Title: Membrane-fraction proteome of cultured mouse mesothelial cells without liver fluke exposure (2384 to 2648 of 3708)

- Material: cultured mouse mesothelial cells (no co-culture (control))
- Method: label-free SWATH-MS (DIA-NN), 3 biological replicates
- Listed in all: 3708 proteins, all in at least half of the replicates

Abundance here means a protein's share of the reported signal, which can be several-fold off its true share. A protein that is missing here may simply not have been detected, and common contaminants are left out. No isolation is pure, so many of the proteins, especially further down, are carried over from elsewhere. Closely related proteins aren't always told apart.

rank	gene	protein name	amount (ppm)	found in	annotated in
2384	Psmd4	26S proteasome non-ATPase regulatory subunit 4	32	3/3	
2385	Tfg	TFG protein	32	3/3	
2386	Hmgcl	Hydroxymethylglutaryl-CoA lyase, mitochondrial	32	3/3	mitochondrion and peroxisome
2387	Apool	MICOS complex subunit Mic27	32	3/3	mitochondrion
2388	Abhd6	Monoacylglycerol lipase ABHD6	32	3/3	late endosome membrane and lysosome
2389	Adam17	Disintegrin and metalloproteinase domain-containing protein 17	32	3/3	cell membrane and secreted
2390	Ube2e1	Ubiquitin-conjugating enzyme E2 E1	32	3/3	nucleus
2391	Gnptg	N-acetylglucosamine-1-phosphotransferase subunit gamma	32	3/3	secreted and Golgi
2392	Erg28	Ergosterol biosynthetic protein 28 homolog	32	3/3	endoplasmic reticulum
2393	Ntmt1	N-terminal Xaa-Pro-Lys N-methyltransferase 1	32	3/3	nucleus
2394	Sgta	Small glutamine-rich tetratricopeptide repeat-containing protein alpha	31	2/3	cytoplasm and nucleus
2395	Cab39	Calcium-binding protein 39	31	3/3	cytoplasm
2396	Lig1	DNA ligase 1	31	3/3	nucleus
2397	Alg10b	Dol-P-Glc:Glc(2)Man(9)GlcNAc(2)-PP-Dol alpha-1,2-glucosyltransferase	31	3/3	endoplasmic reticulum
2398	Gpat3	Glycerol-3-phosphate acyltransferase 3	31	3/3	endoplasmic reticulum
2399	Eif3m	Eukaryotic translation initiation factor 3 subunit M	31	3/3	cytoplasm
2400	Nelfa	Negative elongation factor A	31	3/3	nucleus
2401	Pla2g4a	Cytosolic phospholipase A2	31	3/3	cytoplasm and Golgi
2402	Cluh	Clustered mitochondria protein homolog	31	3/3	cytoplasm and cytoplasmic granule
2403	Pdhx	Pyruvate dehydrogenase protein X component, mitochondrial	31	3/3	mitochondrion
2404	Snx7	Sorting nexin-7	31	3/3	early endosome membrane
2405	Gtf3c3	General transcription factor IIIC, polypeptide 3	31	3/3	
2406	Tex264	Testis-expressed protein 264 homolog	31	3/3	endoplasmic reticulum and cytoplasmic vesicle
2407	Fcf1	rRNA-processing protein FCF1 homolog	31	3/3	nucleus and nucleolus
2408	Anxa7	Annexin A7	31	3/3	
2409	Fdft1	Squalene synthase	31	3/3	endoplasmic reticulum
2410	Myo6	Unconventional myosin-VI	31	3/3	Golgi and nucleus
2411	Klhdc4	Kelch domain-containing protein 4	31	3/3	
2412	Myo5a	Unconventional myosin-Va	31	3/3	
2413	Rnh1	Ribonuclease inhibitor	31	3/3	cytoplasm and nucleus
2414	Ppic	Peptidyl-prolyl cis-trans isomerase C	31	3/3	cytoplasm
2415	Rbm34	RNA-binding protein 34	31	3/3	nucleus and nucleolus
2416	Edf1	Endothelial differentiation-related factor 1	31	3/3	cytoplasm and nucleus
2417	St7	Suppressor of tumorigenicity 7 protein	31	3/3	membrane
2418	Srsf4	Serine/arginine-rich splicing factor 4	31	3/3	nucleus
2419	Hgsnat	Heparan-alpha-glucosaminide N-acetyltransferase	31	3/3	lysosome
2420	Epb41	Protein 4.1	31	3/3	nucleus and cytoplasm
2421	Prmt5	Protein arginine N-methyltransferase 5	31	3/3	cytoplasm and nucleus
2422	Mpdz	Multiple PDZ domain protein	31	3/3	cell membrane and apical cell membrane
2423	Rbms2	RNA-binding motif, single-stranded-interacting protein 2	31	3/3	nucleus
2424	Aldh3a2	Aldehyde dehydrogenase family 3 member A2	31	3/3	membrane and microsome membrane
2425	Psmb8	Proteasome subunit beta type-8	31	3/3	cytoplasm and nucleus
2426	Ints9	Integrator complex subunit 9	31	3/3	nucleus and cytoplasm
2427	Atp11a	Phospholipid-transporting ATPase IH	30	3/3	cell membrane and early endosome
2428	Wiz	Widely-interspaced zinc finger motifs	30	3/3	
2429	Ints2	Integrator complex subunit 2	30	3/3	nucleus and cytoplasm
2430	Zw10	Centromere/kinetochore protein zw10 homolog	30	3/3	cytoplasm and endoplasmic reticulum
2431	Edem2	ER degradation-enhancing alpha-mannosidase-like protein 2	30	3/3	endoplasmic reticulum
2432	Tmem160	Transmembrane protein 160	30	3/3	mitochondrion
2433	Stau1	Double-stranded RNA-binding protein Staufen homolog 1	30	3/3	cytoplasm and rough endoplasmic reticulum
2434	Dst	Dystonin	30	3/3	cytoplasm and cytoskeleton
2435	Igf2bp3	Insulin-like growth factor 2 mRNA-binding protein 3	30	3/3	nucleus and cytoplasm
2436	Hspa2	Heat shock-related 70 kDa protein 2	30	3/3	cytoplasm and cytoskeleton
2437	Dr1	Protein Dr1	30	2/3	nucleus
2438	Ap3m1	AP-3 complex subunit mu-1	30	3/3	Golgi and cytoplasmic vesicle membrane
2439	Anp32a	Acidic leucine-rich nuclear phosphoprotein 32 family member A	30	3/3	nucleus and cytoplasm
2440	Ccdc86	Coiled-coil domain-containing protein 86	30	3/3	nucleus and chromosome
2441	Rp2	Protein XRP2	30	3/3	cell membrane and cell projection
2442	Mblac2	Acyl-coenzyme A thioesterase MBLAC2	30	3/3	endoplasmic reticulum and cell membrane
2443	Dpy19l1	Protein C-mannosyl-transferase DPY19L1	30	3/3	endoplasmic reticulum
2444	Slc38a7	Sodium-coupled neutral amino acid transporter 7	30	3/3	lysosome and cell projection
2445	Fkbp5	Peptidyl-prolyl cis-trans isomerase FKBP5	30	3/3	cytoplasm and nucleus
2446	Ptpra	Receptor-type tyrosine-protein phosphatase alpha	30	3/3	cell membrane and cell junction
2447	Pals1	Protein PALS1	30	3/3	Golgi and cell membrane
2448	Trub1	Pseudouridylate synthase TRUB1	30	3/3	nucleus and cytoplasm
2449	Hagh	Hydroxyacylglutathione hydrolase, mitochondrial	30	3/3	mitochondrion and cytoplasm
2450	Vangl1	Vang-like protein 1	30	3/3	cell membrane
2451	Isca2	Iron-sulfur cluster assembly 2 homolog, mitochondrial	30	3/3	mitochondrion
2452	Dhx33	ATP-dependent RNA helicase DHX33	30	3/3	nucleus and nucleolus
2453	Trappc5	Trafficking protein particle complex subunit 5	30	3/3	Golgi and endoplasmic reticulum
2454	Pafah1b3	Platelet-activating factor acetylhydrolase IB subunit alpha1	30	3/3	cytoplasm
2455	Xpnpep3	Xaa-Pro aminopeptidase 3	30	3/3	mitochondrion and cytoplasm
2456	Vwa5a	von Willebrand factor A domain-containing protein 5A	30	3/3	
2457	Pds5a	Sister chromatid cohesion protein PDS5 homolog A	30	3/3	nucleus
2458	Pabpc2	Polyadenylate-binding protein	30	3/3	
2459	Pip5k1a	Phosphatidylinositol 4-phosphate 5-kinase type-1 alpha	30	3/3	cell membrane and cytoplasm
2460	Vbp1	Prefoldin subunit 3	29	3/3	cytoplasm and nucleus
2461	Vezt	Vezatin	29	3/3	cell membrane and cell projection
2462	Carm1	Histone-arginine methyltransferase CARM1	29	3/3	nucleus and cytoplasm
2463	Eepd1	Endonuclease/exonuclease/phosphatase family domain-containing protein 1	29	3/3	
2464	Usp5	Ubiquitin carboxyl-terminal hydrolase 5	29	3/3	cytoplasm and stress granule
2465	Dhx36	ATP-dependent DNA/RNA helicase DHX36	29	3/3	nucleus and cytoplasm
2466	Dbi	Acyl-CoA-binding protein	29	3/3	endoplasmic reticulum and Golgi
2467	Polr2f	DNA-directed RNA polymerases I, II, and III subunit RPABC2	29	3/3	nucleus and nucleolus
2468	Exosc1	Exosome complex component CSL4	29	3/3	nucleus and nucleolus
2469	Arfgap1	ADP-ribosylation factor GTPase-activating protein 1	29	3/3	cytoplasm and Golgi
2470	Sltm	SAFB-like transcription modulator	29	3/3	nucleus
2471	Rbm3	RNA-binding protein 3	29	3/3	nucleus and cytoplasm
2472	Polr1d	DNA-directed RNA polymerases I and III subunit RPAC2	29	3/3	nucleus and nucleolus
2473	Farsa	Phenylalanine--tRNA ligase alpha subunit	29	3/3	cytoplasm
2474	Tpx2	Targeting protein for Xklp2	29	3/3	nucleus and cytoplasm
2475	Zranb2	Zinc finger Ran-binding domain-containing protein 2	29	3/3	nucleus
2476	Kidins220	Kinase D-interacting substrate of 220 kDa	29	3/3	
2477	Specc1l	Cytospin-A	29	3/3	cytoplasm and cytoskeleton
2478	Unc93b1	Protein unc-93 homolog B1	29	3/3	endoplasmic reticulum and endosome
2479	H6pd	GDH/6PGL endoplasmic bifunctional protein	29	3/3	endoplasmic reticulum
2480	Nt5dc1	5'-nucleotidase domain-containing protein 1	29	2/3	
2481	Trabd	TraB domain-containing protein	29	3/3	
2482	Stx8	Syntaxin-8	29	3/3	membrane
2483	Iah1	Isoamyl acetate-hydrolyzing esterase 1 homolog	29	3/3	
2484	Slc4a1ap	Solute carrier family 4 (anion exchanger), member 1, adaptor protein	29	3/3	
2485	Slc30a9	Proton-coupled zinc antiporter SLC30A9, mitochondrial	29	3/3	mitochondrion and nucleus
2486	Xpo4	Exportin-4	29	3/3	cytoplasm and nucleus
2487	Dhfr	Dihydrofolate reductase	29	3/3	mitochondrion and cytoplasm
2488	Dnpep	Aspartyl aminopeptidase	29	3/3	cytoplasm
2489	Ube4a	Ubiquitin conjugation factor E4 A	29	3/3	cytoplasm
2490	Guf1	Translation factor Guf1, mitochondrial	29	3/3	mitochondrion
2491	Aebp1	Adipocyte enhancer-binding protein 1	29	3/3	secreted and cytoplasm
2492	Snap23	Synaptosomal-associated protein 23	29	3/3	cell membrane and synapse
2493	Esd	S-formylglutathione hydrolase	28	3/3	cytoplasm and cytoplasmic vesicle
2494	Rdh14	Retinol dehydrogenase 14	28	3/3	
2495	Lamtor1	Ragulator complex protein LAMTOR1	28	3/3	lysosome and late endosome membrane
2496	Gapvd1	GTPase-activating protein and VPS9 domain-containing protein 1	28	3/3	membrane and endosome
2497	Chst14	Carbohydrate sulfotransferase 14	28	3/3	Golgi
2498	Hacd2	Very-long-chain (3R)-3-hydroxyacyl-CoA dehydratase 2	28	3/3	endoplasmic reticulum
2499	Mtg2	Mitochondrial ribosome-associated GTPase 2	28	3/3	
2500	Epb41l5	Band 4.1-like protein 5	28	3/3	cytoplasm and cell junction
2501	Nqo1	NAD(P)H dehydrogenase [quinone] 1	28	3/3	cytoplasm and cytosol
2502	Cachd1	VWFA and cache domain-containing protein 1	28	3/3	membrane
2503	Wdr81	WD repeat-containing protein 81	28	3/3	early endosome membrane and late endosome membrane
2504	Timm8a1	Mitochondrial import inner membrane translocase subunit Tim8 A	28	3/3	mitochondrion
2505	Rbm27	RNA-binding protein 27	28	3/3	cytoplasm and nucleus
2506	Tmem104	Transmembrane protein 104	28	3/3	membrane
2507	Srek1	Splicing regulatory glutamine/lysine-rich protein 1	28	3/3	nucleus
2508	Dcaf7	DDB1- and CUL4-associated factor 7	28	3/3	cytoplasm and nucleus
2509	transcript=maker-scaffold10x_15_pilon-snap-gene-0.30-mRNA-1		28	3/3	
2510	Numb	Protein numb homolog	28	3/3	cell membrane and endosome membrane
2511	Tmem223	Transmembrane protein 223	28	3/3	mitochondrion
2512	Osgepl1	tRNA N6-adenosine threonylcarbamoyltransferase, mitochondrial	28	3/3	mitochondrion
2513	Prkacb	cAMP-dependent protein kinase catalytic subunit beta	28	3/3	cytoplasm and cell membrane
2514	Trip13	Pachytene checkpoint protein 2 homolog	28	3/3	
2515	Naglu	Alpha-N-acetylglucosaminidase	28	3/3	
2516	Nop53	Ribosome biogenesis protein NOP53	28	3/3	nucleus and nucleolus
2517	Gpkow	G-patch domain and KOW motifs-containing protein	28	3/3	nucleus
2518	Prpsap1	Phosphoribosyl pyrophosphate synthase-associated protein 1	28	3/3	
2519	Gbf1	Golgi-specific brefeldin A-resistance guanine nucleotide exchange factor 1	28	3/3	Golgi and endoplasmic reticulum
2520	Cdkn2aipnl	CDKN2AIP N-terminal-like protein	28	3/3	
2521	Ss18	Protein SSXT	28	3/3	nucleus
2522	Ap3b1	AP-3 complex subunit beta-1	28	3/3	cytoplasmic vesicle and clathrin-coated vesicle membrane
2523	Pym1	Partner of Y14 and mago	28	3/3	cytoplasm and nucleus
2524	Bcap29	B-cell receptor-associated protein 29	28	3/3	endoplasmic reticulum
2525	Crk	Adapter molecule crk	28	3/3	cytoplasm and cell membrane
2526	Il1rap	Interleukin-1 receptor accessory protein	28	3/3	cell membrane and secreted
2527	Trip10	Cdc42-interacting protein 4	28	3/3	cytoplasm and cytoskeleton
2528	Armc1	Armadillo repeat-containing protein 1	28	3/3	cytoplasm and mitochondrion
2529	Cwc25	Pre-mRNA-splicing factor CWC25 homolog	28	3/3	nucleus
2530	Hexim1	Protein HEXIM1	28	3/3	nucleus and cytoplasm
2531	Diaph1	Protein diaphanous homolog 1	28	3/3	cell membrane and cell projection
2532	Stk16	Serine/threonine-protein kinase 16	28	3/3	cytoplasm and perinuclear region
2533	Niban2	Protein Niban 2	28	3/3	cytoplasm and cytosol
2534	Ostc	Oligosaccharyltransferase complex subunit OSTC	28	3/3	endoplasmic reticulum and membrane
2535	Lpgat1	Acyl-CoA:lysophosphatidylglycerol acyltransferase 1	28	3/3	endoplasmic reticulum
2536	Cisd3	CDGSH iron-sulfur domain-containing protein 3, mitochondrial	28	3/3	mitochondrion
2537	Rtf1	RNA polymerase-associated protein RTF1 homolog	28	3/3	nucleus and nucleoplasm
2538	Cpne3	Copine-3	27	3/3	nucleus and cytoplasm
2539	Cops2	COP9 signalosome complex subunit 2	27	3/3	cytoplasm and nucleus
2540	Eya3	Protein phosphatase EYA3	27	2/3	cytoplasm and nucleus
2541	Chchd6	MICOS complex subunit Mic25	27	3/3	mitochondrion
2542	Pik3c2a	Phosphatidylinositol 4-phosphate 3-kinase C2 domain-containing subunit alpha	27	3/3	cell membrane and cytoplasmic vesicle
2543	Drosha	Ribonuclease 3	27	3/3	nucleus and nucleolus
2544	Tom1	Target of Myb1 membrane trafficking protein	27	3/3	cytoplasm and endosome membrane
2545	Rin2	Ras and Rab interactor 2	27	3/3	cytoplasm
2546	Utp6	U3 small nucleolar RNA-associated protein 6 homolog	27	3/3	nucleus and nucleolus
2547	Ints14	Integrator complex subunit 14	27	3/3	nucleus
2548	Gyg1	Glycogenin-1	27	3/3	cytoplasm and nucleus
2549	Cdc42bpa	Serine/threonine-protein kinase MRCK alpha	27	3/3	cytoplasm and cell projection
2550	Pak2	Serine/threonine-protein kinase PAK 2	27	3/3	cytoplasm and nucleus
2551	Taf15	TAF15 RNA polymerase II, TATA box binding protein (TBP)-associated factor	27	3/3	
2552	Bmp2k	BMP-2-inducible protein kinase	27	3/3	nucleus
2553	Mau2	MAU2 chromatid cohesion factor homolog	27	3/3	nucleus and nucleoplasm
2554	Hmgb2	High mobility group protein B2	27	3/3	nucleus and chromosome
2555	Parp1	Poly [ADP-ribose] polymerase 1	27	3/3	chromosome and nucleus
2556	Cntn1	Contactin-1	27	3/3	cell membrane
2557	Nvl	Nuclear valosin-containing protein-like	27	3/3	nucleus and nucleolus
2558	Pygb	Glycogen phosphorylase, brain form	27	3/3	
2559	Irf2bpl	Probable E3 ubiquitin-protein ligase IRF2BPL	27	3/3	nucleus
2560	Dnajc5	DnaJ homolog subfamily C member 5	27	3/3	cytoplasm and cytosol
2561	Mlf2	Myeloid leukemia factor 2	27	3/3	cytoplasm and nucleus
2562	Map4k4	Mitogen-activated protein kinase kinase kinase kinase 4	27	3/3	cytoplasm
2563	Lmna	Prelamin-A/C	27	3/3	nucleus and nucleoplasm
2564	Rbms1	RNA-binding motif, single-stranded-interacting protein 1	27	3/3	nucleus
2565	Sardh	Sarcosine dehydrogenase, mitochondrial	27	3/3	mitochondrion
2566	Jmjd6	Bifunctional arginine demethylase and lysyl-hydroxylase JMJD6	27	3/3	nucleus and nucleoplasm
2567	transcript=augustus_masked-scaffold10x_632_pilon-processed-gene-0.37-mRNA-1		27	3/3	
2568	Fam98a	Protein FAM98A	26	3/3	
2569	Lemd3	Inner nuclear membrane protein Man1	26	3/3	nucleus
2570	Abhd4	(Lyso)-N-acylphosphatidylethanolamine lipase	26	3/3	
2571	Septin5	Septin-5	26	3/3	cytoplasm and cytoskeleton
2572	Pacc1	Proton-activated chloride channel	26	3/3	cell membrane
2573	Ormdl2	ORM1-like protein 2	26	3/3	endoplasmic reticulum
2574	Arfgap2	ADP-ribosylation factor GTPase-activating protein 2	26	3/3	cytoplasm and Golgi
2575	Pdlim1	PDZ and LIM domain protein 1	26	2/3	cytoplasm and cytoskeleton
2576	Tmem11	Transmembrane protein 11, mitochondrial	26	3/3	mitochondrion
2577	Ppp2r2a	Serine/threonine-protein phosphatase 2A 55 kDa regulatory subunit B alpha isoform	26	3/3	
2578	Atp2c1	Calcium-transporting ATPase type 2C member 1	26	3/3	Golgi
2579	Rab3gap1	Rab3 GTPase-activating protein catalytic subunit	26	3/3	cytoplasm and endoplasmic reticulum
2580	Ptma	Prothymosin alpha	26	3/3	nucleus
2581	Oxsr1	Serine/threonine-protein kinase OSR1	26	3/3	cytoplasm
2582	Lrrc1	Leucine-rich repeat-containing protein 1	26	3/3	cytoplasm and membrane
2583	Tnks1bp1	182 kDa tankyrase-1-binding protein	26	3/3	nucleus and cytoplasm
2584	Kras	GTPase KRas	26	3/3	cell membrane and endomembrane system
2585	Anln	Anillin	26	3/3	nucleus and cytoplasm
2586	Arfgap3	ADP-ribosylation factor GTPase-activating protein 3	26	3/3	cytoplasm and Golgi
2587	Fnbp4	Formin-binding protein 4	26	3/3	
2588	Babam2	BRISC and BRCA1-A complex member 2	26	3/3	cytoplasm and nucleus
2589	Mrps11	Small ribosomal subunit protein uS11m	26	3/3	mitochondrion
2590	Gnl1	Guanine nucleotide-binding protein-like 1	26	3/3	
2591	Ubap2l	Ubiquitin-associated protein 2-like	26	3/3	nucleus and chromosome
2592	Yipf5	Protein YIPF5	26	3/3	Golgi and cytoplasmic vesicle
2593	Cactin	Splicing factor Cactin	26	3/3	nucleus and cytoplasm
2594	Cnnm3	Metal transporter CNNM3	26	3/3	cell membrane
2595	Map1lc3b	Microtubule-associated protein 1 light chain 3 beta	26	3/3	cytoplasmic vesicle and autophagosome membrane
2596	Naa25	N-alpha-acetyltransferase 25, NatB auxiliary subunit	26	3/3	cytoplasm
2597	Tsn	Translin	26	3/3	cytoplasm and nucleus
2598	Ppid	Peptidyl-prolyl cis-trans isomerase D	26	2/3	cytoplasm and nucleus
2599	Rbfox2/Rbfox1	RNA binding protein fox-1 homolog 2	26	3/3	nucleus and cytoplasm
2600	Nfkb2	Nuclear factor NF-kappa-B p100 subunit	26	2/3	nucleus and cytoplasm
2601	Arhgef12	Rho guanine nucleotide exchange factor 12	26	3/3	cytoplasm and membrane
2602	Exosc4	Exosome complex component RRP41	26	3/3	cytoplasm and nucleus
2603	Chmp1a	Charged multivesicular body protein 1a	26	2/3	cytoplasm and endosome membrane
2604	Clptm1l	Lipid scramblase CLPTM1L	26	3/3	endoplasmic reticulum
2605	Timm21	Mitochondrial import inner membrane translocase subunit Tim21	26	3/3	mitochondrion
2606	Prkcd	Protein kinase C delta type	26	2/3	cytoplasm and perinuclear region
2607	Vps4a	Vacuolar protein sorting-associated protein 4A	26	3/3	late endosome membrane and midbody
2608	Camk2d	Calcium/calmodulin-dependent protein kinase type II subunit delta	26	3/3	cell membrane and sarcolemma
2609	Prkag1	5'-AMP-activated protein kinase subunit gamma-1	26	3/3	
2610	Gigyf2	GRB10-interacting GYF protein 2	26	3/3	
2611	Axl	Tyrosine-protein kinase receptor UFO	26	3/3	cell membrane
2612	Ctps1	CTP synthase 1	26	3/3	cytoplasm and cytosol
2613	Klc2	Kinesin light chain 2	26	3/3	cytoplasm and cytoskeleton
2614	Pwp1	Periodic tryptophan protein 1 homolog	26	3/3	nucleus and nucleolus
2615	Paip1	Polyadenylate-binding protein-interacting protein 1	26	2/3	cytoplasm
2616	Wdr33	pre-mRNA 3' end processing protein WDR33	26	3/3	nucleus
2617	Ggcx	Vitamin K-dependent gamma-carboxylase	25	3/3	endoplasmic reticulum
2618	Pdp2	[Pyruvate dehydrogenase [acetyl-transferring]]-phosphatase 2, mitochondrial	25	3/3	mitochondrion
2619	Nop9	Nucleolar protein 9	25	3/3	
2620	Nudcd1	NudC domain-containing protein 1	25	3/3	cytoplasm and nucleus
2621	Acyp1	Acylphosphatase-1	25	3/3	
2622	Ado	2-aminoethanethiol dioxygenase	25	3/3	
2623	Ranbp3	Ran-binding protein 3	25	3/3	cytoplasm and nucleus
2624	Yars1	Tyrosine--tRNA ligase, cytoplasmic	25	3/3	cytoplasm and nucleus
2625	Smndc1	Survival of motor neuron-related-splicing factor 30	25	3/3	nucleus and cajal body
2626	Glrx3	Glutaredoxin-3	25	3/3	cytoplasm and cytosol
2627	Cops6	COP9 signalosome complex subunit 6	25	3/3	cytoplasm and nucleus
2628	Gpaa1	GPI-anchor transamidase component GPAA1	25	3/3	endoplasmic reticulum
2629	Lias	Lipoyl synthase, mitochondrial	25	3/3	mitochondrion
2630	Smarca5	SWI/SNF-related matrix-associated actin-dependent regulator of chromatin subfamily A member 5	25	3/3	nucleus and chromosome
2631	Capg	Macrophage-capping protein	25	3/3	nucleus and cytoplasm
2632	Ppp6r3	Serine/threonine-protein phosphatase 6 regulatory subunit 3	25	2/3	cytoplasm and nucleus
2633	Ptbp3	Polypyrimidine tract-binding protein 3	25	3/3	
2634	Scyl2	SCY1-like protein 2	25	3/3	cytoplasmic vesicle and clathrin-coated vesicle
2635	Gak	Cyclin-G-associated kinase	25	3/3	cytoplasm and perinuclear region
2636	Exosc10	Exosome complex component 10	25	3/3	cytoplasm and nucleus
2637	Klhl11	Kelch-like protein 11	25	3/3	
2638	Ndufs4	NADH dehydrogenase [ubiquinone] iron-sulfur protein 4, mitochondrial	25	3/3	mitochondrion
2639	Kdsr	3-ketodihydrosphingosine reductase	25	3/3	endoplasmic reticulum
2640	Arid1a	AT-rich interactive domain-containing protein 1A	25	3/3	nucleus
2641	Cars2	Probable cysteine--tRNA ligase, mitochondrial	25	3/3	mitochondrion
2642	Fgfr1op2	FGFR1 oncogene partner 2 homolog	25	3/3	cytoplasm
2643	Xrcc1	DNA repair protein XRCC1	25	3/3	nucleus and chromosome
2644	Dync1li1	Cytoplasmic dynein 1 light intermediate chain 1	25	3/3	cytoplasm and chromosome
2645	Mtfr1l	Mitochondrial fission regulator 1-like	25	3/3	mitochondrion
2646	Ndufs6	NADH dehydrogenase [ubiquinone] iron-sulfur protein 6, mitochondrial	25	3/3	mitochondrion
2647	Gde1	Glycerophosphodiester phosphodiesterase 1	25	3/3	cell membrane and cytoplasmic vesicle membrane
2648	Timm9	Mitochondrial import inner membrane translocase subunit Tim9	25	3/3	mitochondrion